# NACHT, LRR and PYD domains-containing protein 4C (Nlrp4c) in Mus musculus

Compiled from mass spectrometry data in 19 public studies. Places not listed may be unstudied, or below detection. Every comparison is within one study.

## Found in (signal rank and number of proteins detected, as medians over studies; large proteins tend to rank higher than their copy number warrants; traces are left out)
- NSC-34 cells [#300 of 6300 (1 study)]
- oocytes [#330 of 3600 (3 studies, 140 to 360)]
- spermatogonia [#680 of 5900 (2 studies, 600 to 740)]
- MH22a cells [#1100 of 6300 (1 study)]
- mini-oocytes [#1100 of 6000 (1 study)]
- spermatocytes [#1300 of 7000 (1 study)]
- Neuro-2a cells [#1900 of 6900 (3 studies, 1200 to 2100)]
- intestine [#2300 of 7800 (2 studies, 1300 to 3300)]
- full-grown oocytes [#2200 of 4200 (1 study)]
- testis [#3800 of 8900 (2 studies, 3500 to 4100)]
- blastocyst [#2900 of 5100 (2 studies)]
- late 1-cell embryo [#3100 of 5200 (2 studies, 2900 to 3400)]
- MII oocytes [#3200 of 5200 (2 studies, 2800 to 3700)]

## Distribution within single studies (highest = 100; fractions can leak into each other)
- blastocyst 100, late 1-cell embryo 61, MII oocytes 50, morula 36, down to 8-cell embryo 20

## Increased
- mouse embryonic stem cells (E14TG2a) differentiated towards epiblast-like cells | 48 h of epiblast-like cell induction vs untreated | quantified only in 48 h (n=4)
- mouse embryonic stem cells (E14TG2a) differentiated towards epiblast-like cells | 72 h of epiblast-like cell induction vs untreated | quantified only in 72 h (n=4)
- oocyte-like cells (mini-oocytes) induced in culture from mouse embryonic stem cells vs fully grown oocytes collected from ovaries of mice | 4F mini-oocytes (day 21) vs in vivo fully grown oocytes | 4.3-fold (n=3)
- oocyte-like cells (mini-oocytes) induced in culture from mouse embryonic stem cells vs fully grown oocytes collected from ovaries of mice | 8F mini-oocytes (day 21) vs in vivo fully grown oocytes | 3.1-fold (n=3)
- oocytes isolated from mouse ovaries | postnatal day 5 vs day 2 | 2.3-fold (n=6)
- sorted male germ cells from mouse testis | round spermatids vs late diplotene spermatocytes | 5-fold (n=3)

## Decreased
- mouse oocytes and preimplantation embryos | late 2-cell embryo vs late 1-cell embryo | 2.6-fold (n=3)
- oocytes isolated from mouse ovaries | postnatal day 15 vs day 10 | 1.8-fold (n=6)
- oocytes isolated from mouse ovaries | postnatal day 21 vs day 15 | 1.7-fold (n=6)
- sorted male germ cells from mouse testis | zygotene vs leptotene spermatocytes | 2.4-fold (n=3)